Title: At1g14950 (thale cress) hypothetical protein in Arabidopsis thaliana [AT1G14950]

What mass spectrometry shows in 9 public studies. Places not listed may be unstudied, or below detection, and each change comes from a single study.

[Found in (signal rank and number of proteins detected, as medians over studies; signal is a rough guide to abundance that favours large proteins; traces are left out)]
dry seed [rank 24 of 2800 (1 study)]
seed [rank 16 of 1000 (1 study)]

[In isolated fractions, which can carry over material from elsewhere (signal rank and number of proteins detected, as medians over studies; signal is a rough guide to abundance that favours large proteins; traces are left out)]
seed, heat-stable proteome [rank 57 of 250 (1 study)]
hypocotyl, membranes [rank 140 of 910 (1 study)]
germinating seed, heat-stable proteome [rank 140 of 490 (1 study)]
hypocotyl, cytosol [rank 520 of 2900 (1 study)]
root, plasma membrane [rank 1100 of 4800 (1 study)]

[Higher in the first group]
low phosphate with jasmonic acid vs control medium [chromatin-enriched fraction of 5-day-old etiolated Arabidopsis thaliana Col-0 seedling shoots]: 15x (n=3)
nitrogen starvation vs control with nitrogen, in atg7 knockout [Arabidopsis thaliana plants]: 1.8x (n=4)
carbon starvation vs control with carbon, in atg8 nine-gene mutant [Arabidopsis thaliana plants]: 3.3x (n=4)
nitrogen starvation vs control with nitrogen, in atg8 nine-gene mutant [Arabidopsis thaliana plants]: 1.8x (n=4)

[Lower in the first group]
24 h white light vs 0 h (etiolated) [whole seedlings of Arabidopsis thaliana Col-0 grown 3 days in the dark]: 1.9x (n=3)
48 h white light vs 0 h (etiolated) [whole seedlings of Arabidopsis thaliana Col-0 grown 3 days in the dark]: 3.1x (n=3)
72 h white light vs 0 h (etiolated) [whole seedlings of Arabidopsis thaliana Col-0 grown 3 days in the dark]: 4.9x (n=3)
96 h white light vs 0 h (etiolated) [whole seedlings of Arabidopsis thaliana Col-0 grown 3 days in the dark]: 6.6x (n=3)
heterozygous uS10c deletion vs wild type [3-day-old Arabidopsis thaliana seedlings]: 1.9x (n=3)
bpg2 mutant with heterozygous uS10c deletion vs wild type [3-day-old Arabidopsis thaliana seedlings]: 1.7x (n=3)